# RBBP6 (E3 ubiquitin-protein ligase RBBP6) in Homo sapiens (entries 1 to 286 of 572)

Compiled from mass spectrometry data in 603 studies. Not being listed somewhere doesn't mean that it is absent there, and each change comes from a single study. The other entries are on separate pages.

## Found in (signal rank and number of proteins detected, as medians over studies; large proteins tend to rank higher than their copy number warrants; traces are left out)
- RC-K8 cells [#260 of 7800 (1 study)]
- NCI-H929 cells [#370 of 8500 (1 study)]
- JJN-3 cells [#380 of 8400 (1 study)]
- embryoid bodies [#380 of 7200 (1 study)]
- iPSC-derived neural cells [#550 of 8300 (1 study)]
- fibroblasts (Homo sapiens with Human betaherpesvirus 5) [#640 of 6900 (1 study)]
- OCI-Ly1 cells [#800 of 7900 (1 study)]
- NALM-6 cells [#820 of 8100 (1 study)]
- BT-20 cells [#820 of 8100 (1 study)]
- OVCAR-8 cells [#790 of 6600 (1 study)]
- KM12L4a cells [#780 of 5600 (1 study)]
- MEL202 R625G-DEG cells [#920 of 7900 (1 study)]
- KBM-7 cells [#920 of 7500 (1 study)]
- iPSC-derived neuronal cells [#930 of 7600 (1 study)]
- HFFF-TERT fibroblasts (Homo sapiens with Human betaherpesvirus 5) [#910 of 7000 (2 studies, 630 to 1200)]
- cultured breast cell line [#920 of 6900 (1 study)]
- GSC456 glioblastoma stem cells [#970 of 7000 (1 study)]
- HaCaT cells (Homo sapiens with Human alphaherpesvirus 1) [#880 of 5800 (1 study)]
- LM2 cells [#1100 of 7400 (1 study)]
- HEK293T cells (Homo sapiens with Severe acute respiratory syndrome coronavirus 2) [#910 of 5200 (1 study)]
- KCNR cells [#1200 of 8700 (1 study)]
- HFFF2 cells (Homo sapiens with Human betaherpesvirus 5) [#1100 of 6800 (1 study)]
- MAST109 cells [#1300 of 8700 (1 study)]
- A549 cells (Homo sapiens with Simian adenovirus Y25 with Severe acute respiratory syndrome coronavirus 2) [#1100 of 6400 (1 study)]
- Flp-In T-REx 293 cells [#1300 of 8300 (1 study)]
- K029A cells [#1200 of 6600 (1 study)]
- D283 Med cells [#1400 of 9600 (1 study)]
- N/TERT-1 keratinocytes [#1200 of 6900 (1 study)]
- SNU-C5 cells (Homo sapiens with Escherichia coli) [#1500 of 9100 (1 study)]
- ARPE-19 cells [#1400 of 8300 (1 study)]
- TIG-3 cells [#1300 of 6700 (1 study)]
- urothelial cells [#1400 of 7500 (1 study)]
- urothelial cells (Homo sapiens with BK polyomavirus) [#1400 of 7500 (1 study)]
- embryonic stem cells [#1300 of 7200 (5 studies, 630 to 5000)]
- SNU-C5 cells [#1400 of 8000 (1 study)]
- Mast97 cells [#1500 of 8700 (1 study)]
- ovarian clear cell carcinoma cells [#1300 of 6100 (1 study)]
- A-498 cells [#1400 of 7400 (1 study)]
- foreskin fibroblasts [#1400 of 7200 (1 study)]
- MOLT-4 cells [#1300 of 5600 (2 studies, 1000 to 1500)]
- SEM cells [#1500 of 8100 (1 study)]
- 293T cells [#1500 of 7600 (1 study)]
- 293T cells (Homo sapiens with Severe acute respiratory syndrome coronavirus 2) [#1500 of 7600 (1 study)]
- Ishikawa cells [#1500 of 6800 (1 study)]
- T-ALL cells [#1200 of 4800 (2 studies, 1100 to 1400)]
- TEX cells [#1500 of 6800 (1 study)]
- MD55A3 cells [#1600 of 7700 (1 study)]
- NCI-H1568 cells [#1500 of 7200 (1 study)]
- renal proximal tubular epithelial cells [#1600 of 7500 (1 study)]
- renal proximal tubular epithelial cells (Homo sapiens with BK polyomavirus) [#1600 of 7500 (1 study)]
- UT-7 cells [#1400 of 5900 (1 study)]
- fibroblasts (Homo sapiens with Murine respirovirus) [#1600 of 7300 (1 study)]
- cancer cell lines [#1600 of 6900 (2 studies, 1100 to 2100)]
- GP2d cells [#1500 of 6200 (1 study)]
- H4 cells [#1400 of 5100 (1 study)]
- fibroblasts [#1600 of 7300 (3 studies, 1300 to 3700)]
- mesenchymal stem cells [#1600 of 6900 (2 studies, 680 to 2600)]
- testis [#1500 of 5700 (1 study)]
- LS180 cells [#2100 of 11000 (1 study)]
- SK-MEL-28 cells [#2100 of 11000 (1 study)]
- 1BR3-hTERT cells [#1800 of 7400 (1 study)]
- naive pluripotent stem cells [#1300 of 4300 (1 study)]
- tumor [#1600 of 6200 (1 study)]
- KM12SM cells [#1700 of 6700 (1 study)]
- T2 cells [#1400 of 4700 (1 study)]
- mammary xenograft tumor (Homo sapiens with Mus musculus) [#1900 of 8100 (1 study)]
- kidney tubular epithelial cells [#2000 of 9200 (1 study)]
- U1 cells (Homo sapiens with Human immunodeficiency virus 1) [#1700 of 6400 (1 study)]
- A673 cells [#1600 of 5900 (2 studies, 230 to 3000)]
- HLE-B3 cells [#1500 of 4600 (1 study)]
- MM6 cells [#1700 of 5900 (1 study)]
- KYSE-270 cells [#2000 of 8300 (1 study)]
- MCF7 and T47D cells [#1900 of 7400 (1 study)]
- BLM cells [#2000 of 7700 (1 study)]
- BeWo b30 cells [#1400 of 4000 (1 study)]
- CD34+ hematopoietic stem/progenitor cells [#1900 of 7000 (1 study)]
- Huh7 cells (Homo sapiens with MERS coronavirus) [#1900 of 6900 (1 study)]
- KM12C cells [#1900 of 6800 (1 study)]
- U937 cells [#1800 of 5800 (5 studies, 750 to 2100)]
- RS4;11 cells [#1800 of 5800 (1 study)]
- SU.86.86 cells [#2100 of 7900 (1 study)]
- HEL92.1.7 cells [#1800 of 5800 (1 study)]
- LNCaP AI cells [#1900 of 6700 (1 study)]
- CD4+ T cells [#2100 of 7700 (2 studies, 740 to 3500)]
- NCI-H1975 cells [#2100 of 7900 (1 study)]
- 1321N1 cells [#2500 of 11000 (1 study)]
- OCI-AML5 cells [#1800 of 5900 (1 study)]
- KG-1 cells [#1900 of 6000 (1 study)]
- EOL-1 cells [#1800 of 5900 (1 study)]
- Mono-Mac-6 cells [#1900 of 6000 (1 study)]
- Hep3B2.1-7 cells [#2000 of 6600 (1 study)]
- NCI-H2030 cells [#2200 of 7900 (1 study)]
- OMM2.3 cells [#1400 of 3300 (1 study)]
- KMS-34 cells [#1700 of 4700 (1 study)]
- KM12 cells [#1800 of 5500 (2 studies, 1200 to 2400)]
- osteosarcoma cells [#2100 of 7100 (1 study)]
- gastric cancer cell lines [#2100 of 7500 (1 study)]
- NB4 cells [#1900 of 6000 (1 study)]
- A549 cells (Homo sapiens with Influenza A virus) [#2300 of 8600 (3 studies, 850 to 3000)]
- head and neck squamous cell carcinoma tumor [#2400 of 9200 (1 study)]
- mammary epithelial and breast cancer cell lines [#1600 of 4300 (1 study)]
- SET-2 cells [#1900 of 5900 (1 study)]
- SD-1 cells [#1900 of 5700 (1 study)]
- breast [#1900 of 5900 (1 study)]
- PLB-985 cells [#2000 of 5900 (1 study)]
- SK-MEL-147 cells [#2300 of 8000 (1 study)]
- HT-1080 cells [#2300 of 8200 (3 studies, 1800 to 2500)]
- OV231 cells [#2200 of 7200 (1 study)]
- OCI-AML2 cells [#1900 of 5200 (2 studies, 1800 to 2000)]
- Calu-3 cells (Homo sapiens with Severe acute respiratory syndrome coronavirus 2) [#2200 of 7400 (3 studies, 1500 to 3100)]
- KG-1a cells [#2000 of 6000 (1 study)]
- Hs 578T cells [#2000 of 5600 (2 studies, 1700 to 2200)]
- A549-ACE2 cells (Homo sapiens with Severe acute respiratory syndrome coronavirus 2) [#2000 of 5700 (3 studies, 1400 to 2900)]
- MRC-5 cells (Homo sapiens with Simian adenovirus Y25 with Severe acute respiratory syndrome coronavirus 2) [#2000 of 5900 (1 study)]
- HEK293T cells [#2000 of 5600 (36 studies, middle half 1600 to 2600)]
- HFFF2 cells [#2200 of 6700 (1 study)]
- induced neurons [#2300 of 7800 (2 studies, 520 to 4200)]
- SKM-1 cells [#2100 of 6000 (1 study)]
- ML-2 cells [#2000 of 5800 (1 study)]
- fibroblasts (Homo sapiens with human cytomegalovirus) [#2200 of 6600 (1 study)]
- osteoblasts [#2300 of 7100 (1 study)]
- HFFF-TERT fibroblasts [#2200 of 6900 (2 studies, 1600 to 2900)]
- MCF-7 cells [#2200 of 6700 (18 studies, middle half 2000 to 3100)]
- SH-SY5Y cells [#2300 of 7500 (11 studies, middle half 1900 to 3100)]
- valve interstitial cells [#2400 of 7600 (1 study)]
- retinal pigment epithelium [#2300 of 7100 (1 study)]
- A549-ACE2 cells [#2000 of 5700 (3 studies, 1400 to 2800)]
- kidney organoids [#1600 of 3500 (1 study)]
- A431 cells [#2400 of 8000 (2 studies, 1900 to 3000)]
- A549 cells (Homo sapiens with Severe acute respiratory syndrome coronavirus 2) [#2100 of 6000 (2 studies, 1900 to 2300)]
- HFFF-TERT fibroblasts (Homo sapiens with Vaccinia virus) [#2300 of 6900 (2 studies, 1700 to 2900)]
- OCI cells [#1500 of 2900 (1 study)]
- SW620 cells [#2300 of 6800 (3 studies, 1600 to 4400)]
- RKO cells [#2200 of 6500 (6 studies, 860 to 3600)]
- Jurkat cells [#2200 of 6500 (13 studies, middle half 1700 to 3200)]
- MRC-5 cells [#2100 of 5900 (1 study)]
- 451Lu cells [#1700 of 4000 (1 study)]
- Caco-2 cells [#2300 of 7100 (2 studies, 2100 to 2600)]
- lymphoma cell lines [#2700 of 9100 (1 study)]
- SIG-M5 cells [#2100 of 5800 (1 study)]
- Huh7 cells (Homo sapiens with Severe acute respiratory syndrome coronavirus 2) [#2200 of 5900 (2 studies, 1600 to 2700)]
- HEK293 cells [#2300 of 6800 (36 studies, middle half 1600 to 2900)]
- pericytes (Homo sapiens with Severe acute respiratory syndrome coronavirus 2) [#2300 of 6500 (1 study)]
- Kasumi-1 cells [#1900 of 4500 (3 studies, 1600 to 2400)]
- PL-21 cells [#2200 of 5700 (1 study)]
- AsPC-1 cells [#2300 of 6700 (1 study)]
- COR-L24 cells [#2600 of 8500 (1 study)]
- pancreatic cancer cells [#2300 of 6300 (3 studies, 1500 to 2500)]
- K562 cells [#2400 of 6900 (17 studies, middle half 2000 to 3100)]
- H1792 cells [#1500 of 2900 (1 study)]
- SF188 cells [#1500 of 2800 (1 study)]
- stem cell-derived cerebral organoids [#2200 of 5600 (1 study)]
- SUM159PT cells [#2300 of 6400 (3 studies, 970 to 3100)]
- MM.1S cells [#2300 of 6400 (6 studies, 880 to 2600)]
- JeKo-1 cells [#2200 of 5500 (1 study)]
- cervical squamous cell carcinoma cells [#2300 of 6300 (1 study)]
- Panc 10.05 cells [#2200 of 5500 (1 study)]
- cultured adipocytes [#2300 of 6000 (1 study)]
- induced pluripotent stem cells [#2600 of 7800 (11 studies, middle half 2100 to 3800)]
- Calu-3 cells [#2500 of 7400 (2 studies, 2100 to 3000)]
- MIA PaCa-2 cells [#2400 of 6500 (6 studies, 1600 to 3500)]
- LM3 cells [#2200 of 5300 (1 study)]
- OCI-AML3 cells [#1900 of 4100 (3 studies, 1700 to 2200)]
- SW1990 cells [#2500 of 7000 (1 study)]
- tumor pericytes [#2200 of 5600 (1 study)]
- OPM-2 cells [#2700 of 8100 (1 study)]
- VCaP cells [#2400 of 6300 (2 studies, 1900 to 2900)]
- HCT116 cells [#2400 of 6100 (22 studies, middle half 1600 to 2800)]
- PNT1A cells [#2200 of 5300 (1 study)]
- THP-1 cells (Homo sapiens with Mycobacterium marinum) [#1700 of 3100 (1 study)]
- HL-60 cells [#2300 of 5700 (3 studies, 1100 to 2600)]
- SW480 cells [#2600 of 7400 (6 studies, 1700 to 5100)]
- giant cell tumor of bone cells [#2600 of 7000 (1 study)]
- bone marrow plasma cells [#2400 of 5900 (1 study)]
- T cells [#2100 of 4600 (2 studies, 1800 to 2400)]
- HK-2 cells (Homo sapiens with Severe acute respiratory syndrome coronavirus 2) [#2000 of 4300 (1 study)]
- Ewing sarcoma cells [#2600 of 7300 (1 study)]
- pericytes (Homo sapiens with Human immunodeficiency virus 1 with Severe acute respiratory syndrome coronavirus 2) [#2500 of 6500 (1 study)]
- PSN1 cells [#2900 of 8900 (1 study)]
- bone marrow mesenchymal stem cells [#2600 of 7100 (1 study)]
- SNU-423 cells [#2500 of 6600 (1 study)]
- acute myeloid leukemia cells [#2100 of 4300 (1 study)]
- VL-17A cells [#2500 of 6100 (1 study)]
- TT cells [#2800 of 8100 (1 study)]
- MEG-01 cells [#2700 of 7300 (2 studies, 1500 to 3900)]
- A549-hACE2 cells (Homo sapiens with Severe acute respiratory syndrome coronavirus 2) [#2600 of 6700 (1 study)]
- iPSC-derived microglia [#2600 of 6500 (1 study)]
- SK-N-BE(2) cells [#2600 of 6600 (2 studies, 2300 to 2900)]
- cultured cancer cells [#2900 of 8300 (1 study)]
- BT-549 cells [#2700 of 7000 (3 studies, 960 to 3100)]
- proximal tubular epithelial cells [#2600 of 6400 (1 study)]
- 22Rv1 cells [#2400 of 5600 (6 studies, 1200 to 4300)]
- SKOV3-IP1 cells [#2600 of 6300 (1 study)]
- LP-1 cells [#2900 of 8100 (1 study)]
- CHME3 cells [#2000 of 3800 (1 study)]
- iPSC-derived astrocytes (Homo sapiens with JC polyomavirus) [#2800 of 7600 (1 study)]
- HPAC cells [#2500 of 6100 (1 study)]
- A549-hACE2 cells [#2700 of 6700 (1 study)]
- AGS cells [#2600 of 6500 (2 studies, 1600 to 3600)]
- SK-N-BE(2) cells (Homo sapiens with Human alphaherpesvirus 3) [#2400 of 5600 (1 study)]
- T-REx-293 cells [#2800 of 7100 (2 studies, 2300 to 3200)]
- hTERT RPE-1 cells [#2900 of 7800 (2 studies, 1300 to 4500)]
- WM239A cells [#2800 of 7200 (1 study)]
- esophagus [#2600 of 6000 (1 study)]
- AC16 cells (Homo sapiens with Severe acute respiratory syndrome coronavirus 2) [#2200 of 4400 (1 study)]
- AMO-1 cells [#2100 of 3900 (2 studies, 1000 to 3200)]
- LS1034 cells [#3000 of 7900 (1 study)]
- HAP1 cells [#2800 of 7100 (11 studies, middle half 1700 to 3900)]
- pericytes [#2700 of 6500 (1 study)]
- U2OS cells [#2800 of 7000 (10 studies, middle half 2000 to 3700)]
- skeletal muscle [#2400 of 4900 (2 studies, 1500 to 3200)]
- HEL cells [#2500 of 5500 (1 study)]
- HCCLM3 cells [#2600 of 5800 (1 study)]
- low-grade serous ovarian cancer cells [#2000 of 3400 (1 study)]
- iPSC-derived retinal pigment epithelium [#2900 of 7600 (1 study)]
- PC-3 cells [#3000 of 7500 (4 studies, 750 to 3700)]
- NCI-H292 cells [#2600 of 6000 (1 study)]
- HT-29 cells [#3100 of 8300 (4 studies, 790 to 4700)]
- HMC3 cells [#3100 of 8100 (2 studies)]
- RPMI-8226 cells [#2700 of 6200 (2 studies, 1800 to 3600)]
- A2780 cells [#3000 of 7300 (3 studies, 1400 to 3900)]
- trophectoderm-like cells [#3200 of 8600 (1 study)]
- NB1 cells [#3200 of 8300 (2 studies, 1600 to 4800)]
- MDA-MB-468 cells [#2900 of 6700 (3 studies, 2000 to 3000)]
- ME-1 cells [#2700 of 5800 (1 study)]
- peripheral blood leukocytes [#2200 of 4100 (1 study)]
- U251 cells [#2900 of 6600 (2 studies, 2700 to 3000)]
- EBC-1 cells [#3000 of 7100 (1 study)]
- Flp-In 293 cells [#3100 of 7700 (1 study)]
- BxPC-3 cells [#2100 of 3400 (2 studies, 2000 to 2100)]
- glioma stem cells [#3300 of 8500 (2 studies, 1700 to 4800)]
- lung [#3300 of 8800 (3 studies, 3200 to 5200)]
- RPE1 cells [#2500 of 5100 (2 studies, 1500 to 3600)]
- blastocyst [#2700 of 5800 (1 study)]
- colorectal cancer organoids [#2800 of 6300 (2 studies, 1600 to 4100)]
- iPSC-derived cardiac cells [#3000 of 6800 (1 study)]
- HepG2 cells [#3100 of 7400 (14 studies, middle half 2400 to 3800)]
- MDA-MB-231 cells [#2800 of 5800 (18 studies, middle half 1900 to 3100)]
- peripheral blood mononuclear cells [#2800 of 6100 (4 studies, 2000 to 4600)]
- SK-BR-3 cells [#2700 of 5700 (2 studies, 2500 to 3000)]
- Caco-2 cells (Homo sapiens with Severe acute respiratory syndrome coronavirus 2) [#2600 of 5200 (3 studies, 2600 to 2800)]
- Huh7 cells (Homo sapiens with SARS coronavirus) [#2900 of 6500 (1 study)]
- luminal progenitor cells [#2800 of 5800 (1 study)]
- neural stem cells [#3400 of 8400 (2 studies, 2800 to 4000)]
- dermal fibroblasts [#3200 of 7200 (2 studies, 2300 to 4100)]
- PANC-1 cells [#3300 of 7800 (3 studies, 1100 to 3500)]
- Huh7 cells [#3300 of 7500 (8 studies, middle half 2000 to 3700)]
- SW480 and SW620 cells [#2300 of 3700 (1 study)]
- SK-OV-3 cells [#2500 of 4400 (2 studies, 2100 to 2900)]
- THP-1 cells [#3000 of 6100 (9 studies, middle half 1600 to 3600)]
- low-grade serous ovarian carcinoma cell lines [#2800 of 5500 (1 study)]
- A549 cells [#3200 of 6900 (17 studies, middle half 2000 to 4100)]
- DAOY cells [#3200 of 7000 (1 study)]
- iPSC-derived cardiomyocytes [#3600 of 8600 (2 studies, 2900 to 4300)]
- A549-ACE2 cells (Homo sapiens with Severe acute respiratory syndrome-related coronavirus) [#2900 of 5700 (1 study)]
- neural progenitor cells [#3300 of 7300 (3 studies, 2100 to 3900)]
- MOLM-13 cells [#3400 of 7600 (2 studies, 2100 to 4700)]
- glioblastoma cells [#3600 of 8700 (2 studies, 2400 to 4800)]
- AML cells [#3000 of 5800 (4 studies, 1400 to 3900)]
- PEO1 cells [#3100 of 6300 (1 study)]
- BT40 cells [#2700 of 4600 (1 study)]
- RCC4 cells [#3100 of 6300 (1 study)]
- THP-1 macrophages (Homo sapiens with Vaccinia virus) [#3300 of 7200 (1 study)]
- iPSC-derived myoblasts [#3000 of 5700 (1 study)]
- A375 cells [#3100 of 6000 (12 studies, middle half 2500 to 3500)]
- OV81.2 cells [#3300 of 7200 (1 study)]
- monocytes [#2500 of 3900 (1 study)]
- Ramos cells [#3000 of 5500 (4 studies, 1800 to 3300)]
- THP-1 cells (Homo sapiens with Semliki Forest virus) [#2800 of 4900 (1 study)]
- memory T cells [#3000 of 5500 (1 study)]
- cancer-associated fibroblasts [#3300 of 6700 (2 studies, 2900 to 3800)]
- pancreatic neuroendocrine neoplasm [#3400 of 7000 (1 study)]
- WaGa cells (Homo sapiens with Merkel cell polyomavirus) [#2600 of 4200 (1 study)]
- A549 cells (Homo sapiens with Human adenovirus C serotype 5) [#3000 of 5600 (1 study)]
- HaCaT cells [#3700 of 8400 (3 studies, 890 to 5000)]
- induced hepatocytes [#3100 of 5900 (1 study)]
- Merkel cell carcinoma xenograft tumor (Homo sapiens with Mus musculus) [#4200 of 11000 (1 study)]
- myotubes [#2800 of 4800 (1 study)]
- astrocytes (Homo sapiens with Human immunodeficiency virus 1 with Severe acute respiratory syndrome coronavirus 2) [#3100 of 5600 (1 study)]
- EA.hy926 cells [#3600 of 7900 (2 studies, 3100 to 4200)]
- PeTa cells [#2500 of 3700 (1 study)]
- U-87 MG cells [#3700 of 7900 (2 studies, 3600 to 3800)]
- neurons [#3100 of 5800 (1 study)]
- pluripotent stem cell-derived neurons [#2600 of 4100 (1 study)]
- MKL-1 cells (Homo sapiens with Merkel cell polyomavirus) [#2600 of 3900 (1 study)]
- astrocytes (Homo sapiens with Severe acute respiratory syndrome coronavirus 2) [#3100 of 5600 (1 study)]